**Drosophila melanogaster emei (Emei)**

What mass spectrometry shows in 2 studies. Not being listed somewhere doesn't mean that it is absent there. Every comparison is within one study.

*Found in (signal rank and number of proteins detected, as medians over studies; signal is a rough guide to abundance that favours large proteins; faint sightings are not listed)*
prepupa — rank 1900 of 6900 (1 study)
larva — rank 2600 of 5000 (1 study)

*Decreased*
dissected guts of adult male Drosophila melanogaster | P. entomophila infection (16 h) vs uninfected | 2× (n=5)
dissected guts of adult female Drosophila melanogaster | P. entomophila infection (16 h) vs uninfected | 1.5× (n=5)